== Sus scrofa A0A5G2QM05 (Ig-like domain-containing protein) ==

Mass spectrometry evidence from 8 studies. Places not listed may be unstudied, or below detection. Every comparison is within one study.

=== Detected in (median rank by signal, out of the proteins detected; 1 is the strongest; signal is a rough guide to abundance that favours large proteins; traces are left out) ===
* fermented sausage (Sus scrofa with Lactococcus lactis); #86 of 1900 (1 study)
* vocal fold; #260 of 1600 (1 study)
* skeletal muscle; #410 of 780 (1 study)
* heart; #740 of 2400 (1 study)
* heart; #600 of 1400 (1 study)
* heart left ventricle; #1400 of 3500 (1 study)

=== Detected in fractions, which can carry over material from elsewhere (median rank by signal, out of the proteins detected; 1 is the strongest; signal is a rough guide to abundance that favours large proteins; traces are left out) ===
* heart, extracellular matrix; #130 of 530 (1 study)

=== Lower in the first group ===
* skeletal muscle (tibialis cranialis) of 3.5-month-old pigs | Duchenne muscular dystrophy model (DMD exon 52 deletion) vs wild type | 1.7× (n=3)